macB Macrolide export ATP-binding/permease protein MacB, Escherichia coli [P75831]

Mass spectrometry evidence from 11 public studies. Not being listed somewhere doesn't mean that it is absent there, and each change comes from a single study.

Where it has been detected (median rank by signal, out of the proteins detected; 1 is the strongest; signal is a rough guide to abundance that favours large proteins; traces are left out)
• cultured cells	#1300 of 2100 (10 studies, middle half 390 to 1500)

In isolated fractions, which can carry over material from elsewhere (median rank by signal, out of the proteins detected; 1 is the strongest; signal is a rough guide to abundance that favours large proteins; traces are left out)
• cultured cells, membrane vesicles, gradient fraction 4	#310 of 2000 (1 study)
• cultured cells, membrane vesicles, gradient fraction 5	#310 of 2000 (1 study)
• cultured cells, membrane vesicles, gradient fraction 6	#340 of 2000 (1 study)
• cultured cells, membrane vesicles, gradient fraction 3	#320 of 1600 (1 study)
• cultured cells, membrane vesicles, gradient fraction 7	#400 of 2000 (1 study)
• cultured cells, membranes	#430 of 2000 (1 study)
• cultured cells, membrane vesicles	#400 of 1500 (1 study)
• cultured cells, membrane vesicles, gradient fraction 8	#480 of 2000 (1 study)
• cultured cells, membrane vesicles, gradient fraction 11	#480 of 1900 (1 study)
• cultured cells, protein aggregates	#700 of 2400 (1 study)

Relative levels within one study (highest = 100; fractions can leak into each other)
• fractions of cultured cells: membrane vesicles, gradient fraction 4 100, membrane vesicles, gradient fraction 5 89, membrane vesicles, gradient fraction 3 83, membrane vesicles, gradient fraction 6 77, down to membrane vesicles 51

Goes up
• sdsR deletion vs wild type — Escherichia coli K-12 MG1655 cells grown in Gutnick minimal medium and nitrogen-starved for 24 h — 1.7-fold (n=3)
• hfq deletion vs wild type — Escherichia coli K-12 MG1655 cells grown in Gutnick minimal medium and nitrogen-starved for 24 h — 1.3-fold (n=3)